**Arabidopsis thaliana Peptidyl-prolyl cis-trans isomerase Pin1 (PIN1)**

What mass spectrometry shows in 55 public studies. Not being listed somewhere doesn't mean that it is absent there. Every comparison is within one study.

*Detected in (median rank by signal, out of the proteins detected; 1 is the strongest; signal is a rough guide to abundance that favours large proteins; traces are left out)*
• embryo: rank 250 of 1900 (1 study)
• leaf trichomes: rank 190 of 940 (1 study)
• mature pollen: rank 480 of 3700 (1 study)
• cultured cells: rank 520 of 3500 (3 studies, 110 to 680)
• rosette: rank 760 of 3100 (4 studies, 380 to 1200)
• root: rank 1100 of 5700 (6 studies, 350 to 4400)
• seedling: rank 1000 of 4000 (17 studies, middle half 860 to 1400)
• seed: rank 1100 of 4400 (2 studies, 610 to 1700)
• leaf: rank 1100 of 2900 (8 studies, middle half 780 to 1200)
• whole plant: rank 1400 of 4600 (5 studies, 420 to 2100)
• dry seed: rank 1100 of 2800 (1 study)
• shoot: rank 1500 of 5200 (4 studies, 1000 to 3700)
• cell suspension culture: rank 1700 of 4800 (1 study)
• leaf epidermis (Arabidopsis thaliana with Fusarium graminearum): rank 1700 of 3600 (1 study)
• leaf epidermis: rank 2000 of 3700 (1 study)

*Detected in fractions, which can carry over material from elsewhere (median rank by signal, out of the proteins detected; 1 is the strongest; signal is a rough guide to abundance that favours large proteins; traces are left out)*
• cell suspension culture, soluble fraction: rank 310 of 6000 (1 study)
• seedling, heat-stable proteome: rank 130 of 650 (1 study)
• cultured cells, clathrin-coated vesicles: rank 440 of 3400 (1 study)
• hypocotyl, cytosol: rank 410 of 2900 (1 study)

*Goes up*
• seeds of Arabidopsis thaliana Col-0; 48 h vs 26 h after imbibition: 3.4-fold (n=3)
• seeds of Arabidopsis thaliana Col-0; 72 h vs 48 h after imbibition: 4.1-fold (n=3)

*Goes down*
• Arabidopsis thaliana plants; carbon starvation vs control with carbon, in atg5 knockout: 1.8-fold (n=4)

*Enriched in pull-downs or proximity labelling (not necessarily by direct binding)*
• roots of 3-week-old Arabidopsis thaliana seedlings; 5PCP-InsP5 bead pull-down vs control beads: quantified only in InsP7 analog beads (n=2)